# MRPL37, Mitochondrial ribosomal protein L37, Chlorocebus sabaeus

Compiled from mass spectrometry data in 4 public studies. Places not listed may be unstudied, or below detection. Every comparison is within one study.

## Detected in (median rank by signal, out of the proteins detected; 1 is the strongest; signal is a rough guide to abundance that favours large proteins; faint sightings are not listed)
COS-7 cells | rank 1300 of 7900 (1 study)
Vero E6 cells | rank 1100 of 5100 (2 studies, 1100 to 1200)
Vero E6 cells (Chlorocebus sabaeus with Severe acute respiratory syndrome coronavirus 2) | rank 1200 of 4400 (3 studies, 1200 to 1400)